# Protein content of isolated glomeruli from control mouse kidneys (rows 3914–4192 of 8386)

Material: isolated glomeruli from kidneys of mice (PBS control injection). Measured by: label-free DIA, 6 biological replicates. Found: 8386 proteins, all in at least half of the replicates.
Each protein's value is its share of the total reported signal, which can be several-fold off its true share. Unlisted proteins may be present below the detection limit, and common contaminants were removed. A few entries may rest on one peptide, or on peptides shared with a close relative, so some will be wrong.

3914. Tsc2, Tuberin [Q61037] | 16 ppm
3915. Pex11b, Peroxisomal membrane protein 11B [Q9Z210] | 16 ppm
3916. Cep170, Centrosomal protein of 170 kDa [Q6A065] | 16 ppm
3917. Arhgap26, Rho GTPase-activating protein 26 [Q6ZQ82] | 16 ppm
3918. Suds3, Sin3 histone deacetylase corepressor complex component SDS3 [Q8BR65] | 16 ppm
3919. Prp4k, Serine/threonine-protein kinase PRP4 homolog [Q61136] | 16 ppm
3920. Psmd12, 26S proteasome non-ATPase regulatory subunit 12 [Q9D8W5] | 16 ppm
3921. Skic8, Superkiller complex protein 8 [Q9ERF3] | 16 ppm
3922. Gcc2, GRIP and coiled-coil domain-containing protein 2 [Q8CHG3] | 16 ppm
3923. Pum1, Pumilio homolog 1 [Q80U78] | 16 ppm
3924. Ttc36, Tetratricopeptide repeat protein 36 [Q8VBW8] | 16 ppm
3925. St3gal6, Type 2 lactosamine alpha-2,3-sialyltransferase [Q8VIB3] | 16 ppm
3926. Shfl, Shiftless antiviral inhibitor of ribosomal frameshifting protein homolog [Q8CAK3] | 16 ppm
3927. Spg7, Mitochondrial inner membrane m-AAA protease component paraplegin [Q3ULF4] | 16 ppm
3928. Nelfa, Negative elongation factor A [Q8BG30] | 16 ppm
3929. S100a4, Protein S100-A4 [P07091] | 16 ppm
3930. Eml3, Echinoderm microtubule-associated protein-like 3 [Q8VC03] | 16 ppm
3931. Vps18, Vacuolar protein sorting-associated protein 18 homolog [Q8R307] | 16 ppm
3932. Slc11a2, Natural resistance-associated macrophage protein 2 [P49282] | 16 ppm
3933. Igkv8-30, Ig-like domain-containing protein [A0A140T8M3] | 16 ppm
3934. Sel1l, Protein sel-1 homolog 1 [Q9Z2G6] | 16 ppm
3935. Pacs1, Phosphofurin acidic cluster sorting protein 1 [Q8K212] | 16 ppm
3936. Dnajb1, DnaJ homolog subfamily B member 1 [Q9QYJ3] | 16 ppm
3937. Slc25a51, Mitochondrial nicotinamide adenine dinucleotide transporter SLC25A51 [Q5HZI9] | 16 ppm
3938. Pelp1, Proline-, glutamic acid- and leucine-rich protein 1 [Q9DBD5] | 16 ppm
3939. Dock11, Dedicator of cytokinesis protein 11 [A2AF47] | 16 ppm
3940. Rprd1b, Regulation of nuclear pre-mRNA domain-containing protein 1B [Q9CSU0] | 16 ppm
3941. Bnip2/Atcay, BCL2/adenovirus E1B 19 kDa protein-interacting protein 2 [O54940] | 16 ppm
3942. Fzd7, Frizzled-7 [Q61090] | 15 ppm
3943. Akr1b8, Aldose reductase-related protein 2 [P45377] | 15 ppm
3944. Spcs1, Signal peptidase complex subunit 1 [Q9D958] | 15 ppm, seen in 4 of 6
3945. Tmem33, Transmembrane protein 33 [Q9CR67] | 15 ppm
3946. Gosr1, Golgi SNAP receptor complex member 1 [O88630] | 15 ppm
3947. Raph1, Ras association (RalGDS/AF-6) and pleckstrin homology domains 1 [F2Z3U3] | 15 ppm
3948. Adrm1, Proteasomal ubiquitin receptor ADRM1 [Q9JKV1] | 15 ppm
3949. Alg2, Alpha-1,3/1,6-mannosyltransferase ALG2 [Q9DBE8] | 15 ppm
3950. IntS13, Integrator complex subunit 13 [Q8QZV7] | 15 ppm
3951. Prkci, Protein kinase C iota type [Q62074] | 15 ppm
3952. Fras1, Extracellular matrix organizing protein FRAS1 [Q80T14] | 15 ppm
3953. Guca2a, Guanylin [P33680] | 15 ppm
3954. Akap9, A-kinase anchor protein 9 [Q70FJ1] | 15 ppm
3955. Me2, NAD-dependent malic enzyme, mitochondrial [Q99KE1] | 15 ppm
3956. Nsa2, Ribosome biogenesis protein NSA2 homolog [Q9CR47] | 15 ppm
3957. Fbln2, Fibulin-2 [P37889] | 15 ppm
3958. Rab17, Ras-related protein Rab-17 [P35292] | 15 ppm
3959. Igf2bp2, Insulin-like growth factor 2 mRNA-binding protein 2 [Q5SF07] | 15 ppm
3960. Cds2, Phosphatidate cytidylyltransferase 2 [Q99L43] | 15 ppm
3961. Utp14a, U3 small nucleolar RNA-associated protein 14 homolog A [Q640M1] | 15 ppm
3962. Pip4k2b, Phosphatidylinositol 5-phosphate 4-kinase type-2 beta [Q80XI4] | 15 ppm
3963. Trmt112, Multifunctional methyltransferase subunit TRM112-like protein [Q9DCG9] | 15 ppm
3964. Ctsf, Cathepsin F [Q9R013] | 15 ppm
3965. Ppp4r2, Serine/threonine-protein phosphatase 4 regulatory subunit 2 [Q0VGB7] | 15 ppm
3966. Nmt1, Glycylpeptide N-tetradecanoyltransferase 1 [O70310] | 15 ppm
3967. Ovca2, Esterase OVCA2 [Q9D7E3] | 15 ppm
3968. Ash2l, Set1/Ash2 histone methyltransferase complex subunit ASH2 [Q91X20] | 15 ppm
3969. Mast4, Microtubule-associated serine/threonine-protein kinase 4 [Q811L6] | 15 ppm
3970. Synpo2, Synaptopodin-2 [Q91YE8] | 15 ppm
3971. Inf2, Inverted formin-2 [Q0GNC1] | 15 ppm
3972. Tapt1, Transmembrane anterior posterior transformation protein 1 [Q4VBD2] | 15 ppm
3973. Cnnm3, Metal transporter CNNM3 [Q32NY4] | 15 ppm
3974. Malsu1, Mitochondrial assembly of ribosomal large subunit protein 1 [Q9CWV0] | 15 ppm
3975. Commd1, COMM domain-containing protein 1 [Q8K4M5] | 15 ppm
3976. Ints3, Integrator complex subunit 3 [Q7TPD0] | 15 ppm
3977. Rps6ka4, Ribosomal protein S6 kinase alpha-4 [Q9Z2B9] | 15 ppm
3978. Dtd2, D-aminoacyl-tRNA deacylase 2 [Q8BHA3] | 15 ppm
3979. Enpp3, Ectonucleotide pyrophosphatase/phosphodiesterase family member 3 [Q6DYE8] | 15 ppm
3980. Iws1, Protein IWS1 homolog [Q8C1D8] | 15 ppm
3981. Phf10, PHD finger protein 10 [Q9D8M7] | 15 ppm
3982. Naa15, N-alpha-acetyltransferase 15, NatA auxiliary subunit [Q80UM3] | 15 ppm
3983. Vangl1, Vang-like protein 1 [Q80Z96] | 15 ppm
3984. Srp19, Signal recognition particle 19 kDa protein [Q9D7A6] | 15 ppm
3985. Tacstd2, Tumor-associated calcium signal transducer 2 [Q8BGV3] | 15 ppm
3986. Atp6ap1, V-type proton ATPase subunit S1 [Q9R1Q9] | 15 ppm
3987. Stat1, Signal transducer and activator of transcription 1 [P42225] | 15 ppm
3988. Vps8, Vacuolar protein sorting-associated protein 8 homolog [Q0P5W1] | 15 ppm
3989. Hsbp1, Heat shock factor-binding protein 1 [Q9CQZ1] | 15 ppm
3990. Dpm3, Dolichol-phosphate mannosyltransferase subunit 3 [Q9D1Q4] | 15 ppm
3991. Urod, Uroporphyrinogen decarboxylase [P70697] | 15 ppm
3992. Wdfy3, WD repeat and FYVE domain-containing protein 3 [Q6VNB8] | 15 ppm
3993. Pald1, Paladin [P70261] | 15 ppm
3994. Srbd1, S1 RNA-binding domain-containing protein 1 [Q497V5] | 15 ppm
3995. Yy1, Transcriptional repressor protein YY1 [Q00899] | 15 ppm
3996. Rasal2, RAS protein activator-like 2 [E9PW37] | 15 ppm
3997. Lbh, Protein LBH [Q9CX60] | 15 ppm
3998. Cpt1b, Carnitine O-palmitoyltransferase 1, muscle isoform [Q924X2] | 15 ppm
3999. Tmem209, Transmembrane protein 209 [Q8BRG8] | 15 ppm
4000. Mre11, Double-strand break repair protein MRE11 [Q61216] | 15 ppm
4001. Pla2g4a, Cytosolic phospholipase A2 [P47713] | 15 ppm
4002. Ctbs, Di-N-acetylchitobiase [Q8R242] | 15 ppm
4003. Nsd3, Histone-lysine N-methyltransferase NSD3 [Q6P2L6] | 15 ppm
4004. Wfs1, Wolframin [P56695] | 15 ppm
4005. Tmem123, Porimin [Q91Z22] | 15 ppm
4006. Sec24b, Sec24-related gene family, member B (S. cerevisiae) [Q80ZX0] | 15 ppm
4007. Heg1, Protein HEG homolog 1 [E9Q7X6] | 15 ppm
4008. Vps16, Vacuolar protein sorting-associated protein 16 homolog [Q920Q4] | 15 ppm
4009. Xpnpep2, Xaa-Pro aminopeptidase 2 [B1AVD1] | 15 ppm
4010. Cox20, Cytochrome c oxidase assembly protein COX20, mitochondrial [Q9D7J4] | 15 ppm
4011. Acot6, Acyl-coenzyme A thioesterase 6 [Q32Q92] | 15 ppm
4012. Prodh2, Hydroxyproline dehydrogenase [Q8VCZ9] | 15 ppm
4013. Dhx36, ATP-dependent DNA/RNA helicase DHX36 [Q8VHK9] | 15 ppm
4014. Mtfr1, Mitochondrial fission regulator 1 [Q99MB2] | 15 ppm
4015. Nudt10/Nudt11, Diphosphoinositol polyphosphate phosphohydrolase 3-alpha [P0C027] | 15 ppm
4016. Xab2, Pre-mRNA-splicing factor SYF1 [Q9DCD2] | 15 ppm
4017. Gyg1, Glycogenin-1 [Q9R062] | 15 ppm
4018. Trpm7, Transient receptor potential cation channel subfamily M member 7 [Q923J1] | 15 ppm
4019. Znf148, Zinc finger protein 148 [Q61624] | 15 ppm
4020. Exog, Nuclease EXOG, mitochondrial [Q8C163] | 15 ppm
4021. Tprg1l, Tumor protein p63-regulated gene 1-like protein [Q9DBS2] | 15 ppm
4022. Eml4, Echinoderm microtubule-associated protein-like 4 [Q3UMY5] | 15 ppm
4023. Slc39a10, Zinc transporter ZIP10 [Q6P5F6] | 15 ppm
4024. Mrps24, Small ribosomal subunit protein uS3m [Q9CQV5] | 15 ppm
4025. Rabep1, Rab GTPase-binding effector protein 1 [O35551] | 15 ppm
4026. Pdp2, [Pyruvate dehydrogenase [acetyl-transferring]]-phosphatase 2, mitochondrial [Q504M2] | 15 ppm
4027. Gtf3c1, General transcription factor 3C polypeptide 1 [Q8K284] | 15 ppm
4028. Akap10, A-kinase anchor protein 10, mitochondrial [O88845] | 15 ppm
4029. Nudcd3, NudC domain-containing protein 3 [Q8R1N4] | 15 ppm
4030. Seh1l, Nucleoporin SEH1 [Q8R2U0] | 15 ppm
4031. Ciao2b, Cytosolic iron-sulfur assembly component 2B [Q9D187] | 15 ppm
4032. Kl, Klotho [O35082] | 15 ppm
4033. Gnpat, Dihydroxyacetone phosphate acyltransferase [P98192] | 15 ppm
4034. Rmdn2, Regulator of microtubule dynamics protein 2 [Q8BSE0] | 15 ppm
4035. Gps1, COP9 signalosome complex subunit 1 [Q99LD4] | 15 ppm
4036. Oxsr1, Serine/threonine-protein kinase OSR1 [Q6P9R2] | 15 ppm
4037. Ciapin1, Anamorsin [Q8WTY4] | 15 ppm
4038. Ecpas, Proteasome adapter and scaffold protein ECM29 [Q6PDI5] | 15 ppm
4039. Rbm7, RNA-binding protein 7 [Q9CQT2] | 15 ppm
4040. Rpa2, Replication protein A 32 kDa subunit [Q62193] | 15 ppm
4041. Pgm5, Phosphoglucomutase-like protein 5 [Q8BZF8] | 15 ppm
4042. Ubiad1, UbiA prenyltransferase domain-containing protein 1 [Q9DC60] | 15 ppm
4043. Spart, Spartin [Q8R1X6] | 15 ppm
4044. Wdr91, WD repeat-containing protein 91 [Q7TMQ7] | 15 ppm
4045. Commd5, COMM domain-containing protein 5 [Q8R395] | 15 ppm
4046. Kazn, Kazrin [Q69ZS8] | 15 ppm
4047. Smagp, Small cell adhesion glycoprotein [Q99KC7] | 15 ppm
4048. Cpne3, Copine-3 [Q8BT60] | 15 ppm
4049. Gstt3, Glutathione S-transferase theta-3 [Q99L20] | 15 ppm
4050. Csnk1g1, Casein kinase I isoform gamma-1 [Q8BTH8] | 15 ppm
4051. Meaf6, Chromatin modification-related protein MEAF6 [Q2VPQ9] | 15 ppm
4052. Gdpd2, Glycerophosphoinositol inositolphosphodiesterase GDPD2 [Q9ESM6] | 15 ppm
4053. Exosc4, Exosome complex component RRP41 [Q921I9] | 15 ppm
4054. Tmem106b, Transmembrane protein 106B [Q80X71] | 15 ppm
4055. Dock8, Dedicator of cytokinesis protein 8 [Q8C147] | 15 ppm
4056. Wwc2, Protein WWC2 [Q6NXJ0] | 15 ppm
4057. Ush1c, Harmonin [Q9ES64] | 15 ppm
4058. Cul3, Cullin-3 [Q9JLV5] | 15 ppm
4059. Ppp1r1a, Protein phosphatase 1 regulatory subunit 1A [Q9ERT9] | 15 ppm
4060. Hypk, Huntingtin-interacting protein K [Q9CR41] | 15 ppm
4061. Cxxc1, CXXC-type zinc finger protein 1 [Q9CWW7] | 15 ppm
4062. Tysnd1, Peroxisomal leader peptide-processing protease [Q9DBA6] | 15 ppm
4063. Frs2, Fibroblast growth factor receptor substrate 2 [Q8C180] | 15 ppm
4064. Mkln1, Muskelin [O89050] | 15 ppm
4065. Vps53, Vacuolar protein sorting-associated protein 53 homolog [Q8CCB4] | 15 ppm
4066. Ccser2, Serine-rich coiled-coil domain-containing protein 2 [Q3UHI0] | 15 ppm
4067. Mgat2, Alpha-1,6-mannosyl-glycoprotein 2-beta-N-acetylglucosaminyltransferase [Q921V5] | 15 ppm
4068. Abhd1, Protein ABHD1 [Q9QZC8] | 15 ppm
4069. Polr2i, DNA-directed RNA polymerase II subunit RPB9 [P60898] | 15 ppm
4070. Scel, Sciellin [Q9EQG3] | 15 ppm
4071. F5, Coagulation factor V [O88783] | 15 ppm
4072. Palm3, Paralemmin-3 [A2TJV2] | 15 ppm
4073. Rab6b, Ras-related protein Rab-6B [P61294] | 15 ppm
4074. Cmc2, COX assembly mitochondrial protein 2 homolog [Q8K199] | 15 ppm
4075. Diaph1, Protein diaphanous homolog 1 [O08808] | 14 ppm
4076. Cpn1, Carboxypeptidase N catalytic chain [Q9JJN5] | 14 ppm
4077. Eogt, EGF domain-specific O-linked N-acetylglucosamine transferase [Q8BYW9] | 14 ppm
4078. Dhx16, RNA helicase [G3X8X0] | 14 ppm
4079. Sco2, Protein SCO2 homolog, mitochondrial [Q8VCL2] | 14 ppm
4080. Oscar, Osteoclast-associated immunoglobulin-like receptor [Q8VBT3] | 14 ppm
4081. Amot, Angiomotin [Q8VHG2] | 14 ppm
4082. Camsap3, Calmodulin-regulated spectrin-associated protein 3 [Q80VC9] | 14 ppm
4083. Tulp3, Tubby-related protein 3 [O88413] | 14 ppm
4084. Gnl3, Guanine nucleotide-binding protein-like 3 [Q8CI11] | 14 ppm
4085. Tcea3, Transcription elongation factor A protein 3 [P23881] | 14 ppm
4086. Metap1, Methionine aminopeptidase 1 [Q8BP48] | 14 ppm
4087. Snx7, Sorting nexin-7 [Q9CY18] | 14 ppm
4088. Tm9sf1, Transmembrane 9 superfamily member 1 [Q9DBU0] | 14 ppm
4089. Myl4, Myosin light chain 4 [P09541] | 14 ppm
4090. Stx18, Syntaxin-18 [Q8VDS8] | 14 ppm
4091. Pten, Phosphatidylinositol 3,4,5-trisphosphate 3-phosphatase and dual-specificity protein phosphatase PTEN [O08586] | 14 ppm
4092. Soat1, Sterol O-acyltransferase 1 [Q61263] | 14 ppm
4093. Pym1, Partner of Y14 and mago [Q8CHP5] | 14 ppm
4094. Rabgef1, Rab5 GDP/GTP exchange factor [Q9JM13] | 14 ppm
4095. Cox16, Cytochrome c oxidase assembly protein COX16 homolog, mitochondrial [Q9CR63] | 14 ppm
4096. Cnot3, CCR4-NOT transcription complex subunit 3 [Q8K0V4] | 14 ppm
4097. Chmp3, Charged multivesicular body protein 3 [Q9CQ10] | 14 ppm
4098. Ift22, Intraflagellar transport protein 22 homolog [Q9DAI2] | 14 ppm
4099. Jchain, Immunoglobulin J chain [P01592] | 14 ppm
4100. Cyp2d9, Cytochrome P450 2D9 [P11714] | 14 ppm
4101. Dmac2l, ATP synthase subunit s, mitochondrial [Q9CRA7] | 14 ppm
4102. Slc2a5, Solute carrier family 2, facilitated glucose transporter member 5 [Q9WV38] | 14 ppm
4103. Scaf4, SR-related and CTD-associated factor 4 [Q7TSH6] | 14 ppm
4104. Acsl3, Fatty acid CoA ligase Acsl3 [Q9CZW4] | 14 ppm
4105. Gtf3c4, General transcription factor 3C polypeptide 4 [Q8BMQ2] | 14 ppm
4106. Ptprg, Receptor-type tyrosine-protein phosphatase gamma [Q05909] | 14 ppm
4107. Cox7b, Cytochrome c oxidase subunit 7B, mitochondrial [P56393] | 14 ppm
4108. Top1mt, DNA topoisomerase I, mitochondrial [Q8R4U6] | 14 ppm
4109. Cfdp1, Craniofacial development protein 1 [O88271] | 14 ppm
4110. Pfkp, ATP-dependent 6-phosphofructokinase, platelet type [Q9WUA3] | 14 ppm
4111. Otud6b, Deubiquitinase OTUD6B [Q8K2H2] | 14 ppm
4112. Araf, Serine/threonine-protein kinase A-Raf [P04627] | 14 ppm
4113. Slc5a3, Sodium/myo-inositol cotransporter [Q9JKZ2] | 14 ppm
4114. Stambp, STAM-binding protein [Q9CQ26] | 14 ppm
4115. Znf24, Zinc finger protein 24 [Q91VN1] | 14 ppm
4116. Triap1, TP53-regulated inhibitor of apoptosis 1 [Q9D8Z2] | 14 ppm
4117. Topbp1, DNA topoisomerase 2-binding protein 1 [Q6ZQF0] | 14 ppm, seen in 3 of 6
4118. Ap3m2, AP-3 complex subunit mu-2 [Q8R2R9] | 14 ppm
4119. Ndufaf1, Complex I intermediate-associated protein 30, mitochondrial [Q9CWX2] | 14 ppm
4120. Celf1, CUGBP Elav-like family member 1 [P28659] | 14 ppm
4121. Dnaaf5, Dynein axonemal assembly factor 5 [B9EJR8] | 14 ppm
4122. Ranbp10, Ran-binding protein 10 [Q6VN19] | 14 ppm
4123. Mtmr12, Myotubularin-related protein 12 [Q80TA6] | 14 ppm
4124. Srp14, Signal recognition particle 14 kDa protein [P16254] | 14 ppm
4125. Timm23, Mitochondrial import inner membrane translocase subunit Tim23 [Q9WTQ8] | 14 ppm
4126. Grap, GRB2-related adapter protein [Q9CX99] | 14 ppm
4127. Col1a2, Collagen alpha-2(I) chain [Q01149] | 14 ppm
4128. Upf3b, Smg4_UPF3 domain-containing protein [Q3ULL6] | 14 ppm
4129. Rnf114, E3 ubiquitin-protein ligase RNF114 [Q9ET26] | 14 ppm
4130. Ifngr1, Interferon gamma receptor 1 [P15261] | 14 ppm
4131. Syap1, Synapse-associated protein 1 [Q9D5V6] | 14 ppm
4132. Wtip, Wilms tumor protein 1-interacting protein [Q7TQJ8] | 14 ppm
4133. Exosc10, Exosome complex component 10 [P56960] | 14 ppm
4134. Tnxb, Tenascin XB [A0A5F8MPH8] | 14 ppm
4135. Mief1, Mitochondrial dynamics protein MID51 [Q8BGV8] | 14 ppm
4136. Qrsl1, Glutamyl-tRNA(Gln) amidotransferase subunit A, mitochondrial [Q9CZN8] | 14 ppm
4137. Polr2f, DNA-directed RNA polymerases I, II, and III subunit RPABC2 [P61219] | 14 ppm
4138. Enpp1, Ectonucleotide pyrophosphatase/phosphodiesterase family member 1 [P06802] | 14 ppm
4139. Abhd10, Palmitoyl-protein thioesterase ABHD10, mitochondrial [Q6PE15] | 14 ppm
4140. Kmt2c, Histone-lysine N-methyltransferase 2C [Q8BRH4] | 14 ppm
4141. Rmc1, Regulator of MON1-CCZ1 complex [Q8VC42] | 14 ppm
4142. Dhrsx, Polyprenol dehydrogenase [Q8VBZ0] | 14 ppm
4143. Rpa3, Replication protein A 14 kDa subunit [Q9CQ71] | 14 ppm
4144. Slc36a1, Proton-coupled amino acid transporter 1 [Q8K4D3] | 14 ppm
4145. Pdap1, 28 kDa heat- and acid-stable phosphoprotein [Q3UHX2] | 14 ppm
4146. Rbm6, RNA-binding motif protein 6 [S4R1W5] | 14 ppm
4147. Igkv19-93, Ig-like domain-containing protein [A0A075B6D5] | 14 ppm
4148. Wdr26, WD repeat-containing protein 26 [Q8C6G8] | 14 ppm
4149. Rere, Arginine-glutamic acid dipeptide repeats protein [Q80TZ9] | 14 ppm
4150. Cdk9, Cyclin-dependent kinase 9 [Q99J95] | 14 ppm
4151. Snx29, Sorting nexin-29 [Q9D3S3] | 14 ppm
4152. Sdhaf3, Succinate dehydrogenase assembly factor 3, mitochondrial [Q8BQU3] | 14 ppm
4153. Pde4dip, Myomegalin [Q80YT7] | 14 ppm
4154. Cebpzos, Protein CEBPZOS [Q8BTE5] | 14 ppm
4155. Ddc, Aromatic-L-amino-acid decarboxylase [O88533] | 14 ppm
4156. Coq10b, Coenzyme Q-binding protein COQ10 homolog B, mitochondrial [Q3THF9] | 14 ppm
4157. Borcs7, BLOC-1-related complex subunit 7 [Q9CRC6] | 14 ppm
4158. Arhgef26, Rho guanine nucleotide exchange factor (GEF) 26 [D3YYY8] | 14 ppm
4159. Ugt2b34, UDP-glucuronosyltransferase [Q8K154] | 14 ppm
4160. Tm9sf2, Transmembrane 9 superfamily member 2 [P58021] | 14 ppm
4161. Plekha2, Pleckstrin homology domain-containing family A member 2 [Q9ERS5] | 14 ppm
4162. Tmem132e, Transmembrane protein 132E [Q6IEE6] | 14 ppm
4163. Cln6, Ceroid-lipofuscinosis, neuronal 6 [Q3U466] | 14 ppm
4164. Ngrn, Neugrin [Q99KS2] | 14 ppm
4165. Ehmt1, Histone-lysine N-methyltransferase EHMT1 [Q5DW34] | 14 ppm
4166. Colec12, Collectin-12 [Q8K4Q8] | 14 ppm
4167. Dab2ip, Disabled homolog 2-interacting protein [Q3UHC7] | 14 ppm
4168. Taok3, Serine/threonine-protein kinase TAO3 [Q8BYC6] | 14 ppm
4169. Dnajc9, DnaJ homolog subfamily C member 9 [Q91WN1] | 14 ppm
4170. St8sia1, Alpha-N-acetylneuraminide alpha-2,8-sialyltransferase [Q64687] | 14 ppm
4171. Dennd3, DENN domain-containing protein 3 [A2RT67] | 14 ppm
4172. Pptc7, Protein phosphatase PTC7 homolog [Q6NVE9] | 14 ppm
4173. Zfp41, Zinc finger protein 41 [Q02526] | 14 ppm
4174. Fam107b, Protein FAM107B [Q3TGF2] | 14 ppm
4175. Ccny, Cyclin-Y [Q8BGU5] | 14 ppm
4176. Hpn, Serine protease hepsin [O35453] | 14 ppm
4177. Lrch3, DISP complex protein LRCH3 [Q8BVU0] | 14 ppm
4178. Pnkd, Probable thioesterase PNKD [Q69ZP3] | 14 ppm
4179. Tmem9b, Transmembrane protein 9B [Q9JJR8] | 14 ppm
4180. Trim47, E3 ubiquitin-protein ligase TRIM47 [Q8C0E3] | 14 ppm
4181. Tbc1d2b, TBC1 domain family member 2B [Q3U0J8] | 14 ppm
4182. Dnttip1, Deoxynucleotidyltransferase terminal-interacting protein 1 [Q99LB0] | 14 ppm
4183. Gm11992, Uncharacterized protein C7orf57 homolog [Q5SS90] | 14 ppm
4184. Zmat2, Zinc finger matrin-type protein 2 [Q9CPW7] | 14 ppm
4185. Rrp1b, Ribosomal RNA processing protein 1 homolog B [Q91YK2] | 14 ppm
4186. Znf146, Zinc finger protein OZF [Q8BQN6] | 14 ppm
4187. Cpped1, Serine/threonine-protein phosphatase CPPED1 [Q8BFS6] | 14 ppm
4188. Pofut2, GDP-fucose protein O-fucosyltransferase 2 [Q8VHI3] | 14 ppm
4189. Ada, Adenosine deaminase [P03958] | 14 ppm
4190. Bin1, Myc box-dependent-interacting protein 1 [O08539] | 14 ppm
4191. Rft1, Man(5)GlcNAc(2)-PP-dolichol translocation protein RFT1 [Q8C3B8] | 14 ppm, seen in 5 of 6
4192. Arsa, Arylsulfatase A [P50428] | 14 ppm